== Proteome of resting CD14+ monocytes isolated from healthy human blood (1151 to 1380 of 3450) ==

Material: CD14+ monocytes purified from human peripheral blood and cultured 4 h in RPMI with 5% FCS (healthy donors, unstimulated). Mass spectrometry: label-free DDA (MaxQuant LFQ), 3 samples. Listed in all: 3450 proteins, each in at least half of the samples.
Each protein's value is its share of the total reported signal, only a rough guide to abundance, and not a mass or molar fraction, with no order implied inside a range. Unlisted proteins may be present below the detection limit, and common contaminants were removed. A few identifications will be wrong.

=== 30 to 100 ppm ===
ABCF1; ACAP2; ADH5; ADSL; AGPS; AIFM1; AIMP2; AMPD2; ANXA3; AP1S2; AP3S1; ARF5; ARFGAP3; ARFIP1; ARHGEF18; ASAP1; ATG7; ATP2A3.
ATP5F1E; ATP5MK; ATP6V1C1; BLVRA; BRK1; CAD; CAPRIN1; CARD9; CCDC12; CCDC124; CCDC6; CEBPB; CHMP5; CHTOP; CLNS1A; COPE; COPS8; COPZ1.
COX7A2; CPSF6; CPSF7; CPT1A; CSTF2; CSTF2T; CUX1; CYFIP1; DARS1; DAZAP1; DCTPP1; DDI2; DDX42; DDX6; DIABLO; DNAJA1; DOK1; DPF2.
DPY30; DR1; DUSP3; EIF2A; EIF3K; EIF3L; EIF5B; EIF6; ELANE; ELF1; ERLIN1; Etf1; EXOC7; FAH; FARSB; FGD3; FKBP4; FN1.
FYB1; GAK; GAPVD1; GARS1; GART; GDI1; GIMAP1; GIMAP7; GNAI3; GNB3; GORASP2; GP1BB; H2BC4; H3C15/H3-4/H3-5; HDAC2; HDHD5; HINT2; HMGN4.
HSDL2; IARS2; ICAM3; IFI35; IK; IKBKG; IKZF1; IST1; KGD4; LETM1; LIMD2; LPXN; LRPAP1; LSM3; M0QYT0 (RRM domain-containing protein); MAP7D1; MAPKAPK3; MAPRE2.
MAT2B; MCM4; MECP2; MLEC; MT-CO2; MYH14; NAIP; NDUFA10; NDUFA7; NDUFB10; NDUFB4; NDUFB9; NEK9; NMT1; NUMB; NUP210; OPA1; OSBPL8.
OXCT1; PAXX; PCYT1A; PDCD10; PDLIM7; PDS5A; PDS5B; PDXDC1; PEA15; PECAM1; PF4/PF4V1; PFDN4; POLE3; PPM1F; PPP1CC; PRDX2; PREP; PRP4K.
PRPF6; PRPF8; PSMB2; PSMD1; PSMD3; PTPN1; PTRHD1; PTTG1IP; PYGB; RAB21; RAB3D; RAD21; RANGAP1; RAVER1; RBM17; REEP5; RFLNB; RGS14.
RNASET2; RPL18A; RPL23; RPL27; RPL34; RPL35; RPN2; RPS15; RPS15A; RSL1D1; RTN1; SAFB2; SAP18; SARS2; SART3; SCAMP3; SDF2L1; SEC23B.
SEC31A; SEPTIN6; SERPINB9; SF3A2; SFXN1; SGTA; SH3GLB1; SLC27A3; SLIRP; SLK; SNAP29; SNRPG/SNRPGP15; SNX18; SNX27; SPECC1; SRGN; SRP68; SRRM1.
SSBP1; STK24; STRAP; STX11; STX12; SUGT1; SYNE3; TACC1; TAOK3; TAP1; TCOF1; TMED10; TNFAIP8; TOLLIP; TOMM22; TOMM70; TOP1; TOP2B.
TTLL12; UAP1L1; UBQLN1; UPF1; UQCRH; USP15; VAV1; VBP1; VDAC2; VPS13C; VSIR; XPO1; ZC3H18; ZC3H4.